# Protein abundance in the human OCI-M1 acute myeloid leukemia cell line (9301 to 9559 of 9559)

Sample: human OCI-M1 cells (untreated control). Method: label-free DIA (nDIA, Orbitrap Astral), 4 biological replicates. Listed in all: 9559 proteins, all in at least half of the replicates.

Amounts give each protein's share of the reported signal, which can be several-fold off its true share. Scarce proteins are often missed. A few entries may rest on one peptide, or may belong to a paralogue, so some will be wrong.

| gene | abundance (ppm) | detected in |
| --- | --- | --- |
| CD164 | 1 | 4/4 |
| ALPK1 | 0.99 | 4/4 |
| SNRPG | 0.98 | 4/4 |
| SCMH1 | 0.98 | 4/4 |
| TRIM34 | 0.98 | 4/4 |
| C18orf32 | 0.98 | 4/4 |
| ZNF552 | 0.98 | 4/4 |
| ZNF227 | 0.97 | 4/4 |
| C14orf93 | 0.97 | 3/4 |
| IPMK | 0.97 | 4/4 |
| LOC402624 | 0.97 | 4/4 |
| GLI4 | 0.97 | 3/4 |
| PHLPP2 | 0.96 | 4/4 |
| IGFBP5 | 0.96 | 4/4 |
| ZNF107 | 0.96 | 4/4 |
| ZNF850 | 0.96 | 4/4 |
| PHLDB3 | 0.96 | 3/4 |
| FBXW7 | 0.96 | 4/4 |
| ZNF669 | 0.96 | 4/4 |
| ZNF302 | 0.96 | 4/4 |
| EVI5L | 0.95 | 2/4 |
| RASGRP4 | 0.95 | 4/4 |
| ZNF417 | 0.95 | 4/4 |
| ZSCAN29 | 0.94 | 4/4 |
| SMURF2 | 0.94 | 4/4 |
| DCAF17 | 0.94 | 3/4 |
| FOSB | 0.94 | 4/4 |
| NAPB | 0.94 | 4/4 |
| METTL22 | 0.94 | 3/4 |
| IL3RA | 0.94 | 4/4 |
| ZBTB22 | 0.94 | 4/4 |
| YIPF2 | 0.93 | 4/4 |
| CCNG1 | 0.93 | 4/4 |
| ZNF367 | 0.93 | 4/4 |
| DET1 | 0.93 | 4/4 |
| ZNF90 | 0.91 | 4/4 |
| GPR155 | 0.91 | 3/4 |
| SYDE2 | 0.91 | 4/4 |
| KRT3 | 0.91 | 4/4 |
| LSM11 | 0.91 | 4/4 |
| SCAND1 | 0.91 | 4/4 |
| C1orf216 | 0.9 | 4/4 |
| FER1L6 | 0.9 | 2/4 |
| ZNF587B | 0.9 | 3/4 |
| ADHFE1 | 0.9 | 4/4 |
| CBX6 | 0.9 | 4/4 |
| ENOX1 | 0.89 | 4/4 |
| TMEM100 | 0.89 | 4/4 |
| MRPL36 | 0.88 | 4/4 |
| ZNF724 | 0.88 | 4/4 |
| MIA | 0.87 | 3/4 |
| PSEN2 | 0.87 | 4/4 |
| ZNF835 | 0.87 | 4/4 |
| TRMO | 0.86 | 4/4 |
| ZBTB3 | 0.86 | 4/4 |
| ZXDC | 0.86 | 4/4 |
| ZNF175 | 0.86 | 4/4 |
| ZFP90 | 0.85 | 4/4 |
| FOXP2 | 0.85 | 4/4 |
| NBPF10 | 0.85 | 3/4 |
| S100A1 | 0.85 | 4/4 |
| MYCN | 0.84 | 4/4 |
| BFAR | 0.83 | 4/4 |
| METTL4 | 0.83 | 4/4 |
| ZKSCAN2 | 0.83 | 4/4 |
| KLHL2 | 0.82 | 4/4 |
| DGCR6L | 0.82 | 4/4 |
| BRME1 | 0.82 | 4/4 |
| ZNF784 | 0.81 | 4/4 |
| ZNF431 | 0.81 | 4/4 |
| KCTD7 | 0.81 | 4/4 |
| KBTBD8 | 0.81 | 2/4 |
| INVS | 0.8 | 4/4 |
| ZNF268 | 0.8 | 4/4 |
| ZBTB45 | 0.8 | 4/4 |
| DAPP1 | 0.79 | 3/4 |
| MDM4 | 0.79 | 4/4 |
| ZNF776 | 0.79 | 4/4 |
| MLF1 | 0.79 | 4/4 |
| ZNF852 | 0.79 | 4/4 |
| MANBAL | 0.78 | 4/4 |
| ERMARD | 0.78 | 3/4 |
| SOX4 | 0.78 | 4/4 |
| ZNF772 | 0.78 | 3/4 |
| TNFSF13 | 0.77 | 2/4 |
| PRMT2 | 0.77 | 4/4 |
| ZFP14 | 0.76 | 4/4 |
| MYNN | 0.76 | 4/4 |
| ZNF420 | 0.76 | 4/4 |
| MPND | 0.76 | 4/4 |
| FHAD1 | 0.75 | 4/4 |
| TMEM14B | 0.75 | 4/4 |
| ZNF614 | 0.75 | 4/4 |
| USP12 | 0.74 | 4/4 |
| SCN9A | 0.74 | 3/4 |
| SPATA13 | 0.74 | 4/4 |
| ZNF16 | 0.73 | 4/4 |
| ZSCAN31 | 0.73 | 4/4 |
| DCUN1D2 | 0.72 | 4/4 |
| CAMTA1 | 0.72 | 4/4 |
| ZNF234 | 0.72 | 4/4 |
| TRIM39 | 0.72 | 4/4 |
| ST6GALNAC1 | 0.71 | 4/4 |
| THRB | 0.71 | 4/4 |
| ASPN | 0.71 | 4/4 |
| MAFK | 0.7 | 4/4 |
| FAM174A | 0.7 | 4/4 |
| NLK | 0.7 | 4/4 |
| PNMT | 0.7 | 4/4 |
| LZTS3 | 0.7 | 4/4 |
| ZNF391 | 0.69 | 4/4 |
| TAS2R31 | 0.69 | 3/4 |
| PGAM2 | 0.68 | 3/4 |
| SSR2 | 0.68 | 3/4 |
| REPS2 | 0.68 | 2/4 |
| DNAAF4 | 0.68 | 4/4 |
| INTU | 0.67 | 4/4 |
| GAPT | 0.67 | 4/4 |
| C11orf96 | 0.67 | 4/4 |
| ZNF586 | 0.66 | 2/4 |
| ZNF71 | 0.66 | 4/4 |
| THAP7 | 0.65 | 4/4 |
| TRAF3IP3 | 0.65 | 4/4 |
| FXYD5 | 0.65 | 2/4 |
| BRDT | 0.65 | 3/4 |
| TUFT1 | 0.65 | 4/4 |
| MBD6 | 0.64 | 4/4 |
| CCNE1 | 0.64 | 4/4 |
| RCBTB2 | 0.62 | 3/4 |
| CYB5RL | 0.61 | 3/4 |
| MKS1 | 0.61 | 4/4 |
| ZBTB37 | 0.6 | 4/4 |
| ZNF558 | 0.6 | 4/4 |
| CRB2 | 0.59 | 4/4 |
| CDC14A | 0.59 | 4/4 |
| METTL25B | 0.58 | 2/4 |
| RGPD2 | 0.58 | 4/4 |
| CCSAP | 0.57 | 4/4 |
| TRIM8 | 0.57 | 4/4 |
| KRT36 | 0.57 | 3/4 |
| GPM6A | 0.57 | 4/4 |
| PPARD | 0.56 | 4/4 |
| COLEC10 | 0.55 | 3/4 |
| GTF2IRD1 | 0.55 | 4/4 |
| PTGER3 | 0.55 | 4/4 |
| LBHD1 | 0.54 | 4/4 |
| ZNF410 | 0.54 | 4/4 |
| ZNF490 | 0.54 | 4/4 |
| ZCCHC14 | 0.53 | 3/4 |
| RNF19A | 0.53 | 3/4 |
| GRTP1 | 0.52 | 2/4 |
| FAAP24 | 0.52 | 4/4 |
| SLX1A | 0.52 | 4/4 |
| USP53 | 0.52 | 2/4 |
| CDC25A | 0.51 | 4/4 |
| ERCC6L2 | 0.51 | 4/4 |
| PARP8 | 0.51 | 4/4 |
| ZNF275 | 0.51 | 3/4 |
| ZFX | 0.5 | 2/4 |
| NEK8 | 0.5 | 4/4 |
| RBAK | 0.49 | 3/4 |
| SLC35E2B | 0.49 | 4/4 |
| TRO | 0.49 | 3/4 |
| ZNF257 | 0.49 | 4/4 |
| IFT43 | 0.48 | 3/4 |
| CBFA2T2 | 0.48 | 4/4 |
| ZNF408 | 0.48 | 4/4 |
| ZSWIM6 | 0.47 | 4/4 |
| GPR137 | 0.47 | 4/4 |
| TNFSF15 | 0.45 | 2/4 |
| ZNF587 | 0.45 | 4/4 |
| SYT10 | 0.45 | 4/4 |
| ZNF19 | 0.44 | 3/4 |
| BBS4 | 0.44 | 3/4 |
| HARBI1 | 0.43 | 3/4 |
| COA5 | 0.43 | 4/4 |
| RNF6 | 0.42 | 4/4 |
| PRICKLE3 | 0.42 | 4/4 |
| ZIK1 | 0.41 | 4/4 |
| RGS9BP | 0.41 | 3/4 |
| ZNF432 | 0.4 | 4/4 |
| CTSV | 0.38 | 3/4 |
| ZNF551 | 0.37 | 4/4 |
| AMY1B/AMY1C/AMY1A/… | 0.36 | 4/4 |
| ZNF329 | 0.36 | 4/4 |
| SVEP1 | 0.36 | 4/4 |
| CD69 | 0.35 | 4/4 |
| ZNF77 | 0.35 | 3/4 |
| ZNF419 | 0.34 | 4/4 |
| MRAS | 0.34 | 2/4 |
| AHI1 | 0.34 | 4/4 |
| HAPSTR1 | 0.34 | 4/4 |
| THRA | 0.34 | 4/4 |
| ZNF548 | 0.33 | 4/4 |
| DPF1 | 0.33 | 3/4 |
| P2RX1 | 0.33 | 4/4 |
| TUBB1 | 0.33 | 4/4 |
| BRD10 | 0.33 | 4/4 |
| KLHDC8B | 0.33 | 4/4 |
| ANKDD1A | 0.33 | 4/4 |
| TLR6 | 0.33 | 4/4 |
| SPRED2 | 0.32 | 4/4 |
| SETDB2 | 0.32 | 4/4 |
| ZNF235 | 0.32 | 4/4 |
| IFT80 | 0.31 | 3/4 |
| NPHP4 | 0.31 | 2/4 |
| ZSCAN12 | 0.3 | 3/4 |
| NMB | 0.3 | 4/4 |
| MST1 | 0.3 | 4/4 |
| TNFSF10 | 0.29 | 4/4 |
| SAGE1 | 0.29 | 4/4 |
| ZNF785 | 0.29 | 4/4 |
| ZFAT | 0.29 | 4/4 |
| SLCO3A1 | 0.28 | 4/4 |
| ZNF737 | 0.28 | 4/4 |
| PLD2 | 0.28 | 2/4 |
| ZNF805 | 0.28 | 4/4 |
| MPPE1 | 0.26 | 2/4 |
| EXO5 | 0.26 | 3/4 |
| ZFP92 | 0.26 | 4/4 |
| ZC3H6 | 0.25 | 2/4 |
| FAM219B | 0.25 | 3/4 |
| SHLD2 | 0.25 | 4/4 |
| FAM161A | 0.24 | 3/4 |
| LDLRAD3 | 0.23 | 3/4 |
| TMEM175 | 0.23 | 4/4 |
| SFI1 | 0.23 | 4/4 |
| MARVELD1 | 0.23 | 4/4 |
| ZNF506 | 0.22 | 3/4 |
| ZNF354C | 0.21 | 3/4 |
| PGBD1 | 0.21 | 4/4 |
| TCEAL9 | 0.21 | 4/4 |
| CCDC8 | 0.2 | 2/4 |
| CMC4 | 0.2 | 4/4 |
| ZNF75A | 0.19 | 3/4 |
| ZNF664 | 0.19 | 3/4 |
| FAM200A | 0.18 | 2/4 |
| SLC39A9 | 0.18 | 4/4 |
| ZNF43 | 0.17 | 4/4 |
| TSPYL4 | 0.16 | 4/4 |
| HILPDA | 0.15 | 2/4 |
| ZNF442 | 0.15 | 2/4 |
| SH2B3 | 0.15 | 3/4 |
| KLHL17 | 0.14 | 2/4 |
| ZNF225 | 0.14 | 3/4 |
| ZNF624 | 0.14 | 3/4 |
| RELL2 | 0.13 | 3/4 |
| TSPAN31 | 0.11 | 4/4 |
| PWWP3A | 0.096 | 3/4 |
| RNF111 | 0.081 | 3/4 |
| ZNF493 | 0.061 | 2/4 |
| OTUD3 | 0.047 | 2/4 |
| ULK4 | 0.046 | 2/4 |
| ZNF134 | 0.044 | 3/4 |
| ZNF615 | 0.033 | 2/4 |
| BMF | 0.031 | 2/4 |
| ZNF578 | 0.017 | 2/4 |
| NAP1L3 | 0.015 | 2/4 |
| ZSCAN32 | 0.013 | 3/4 |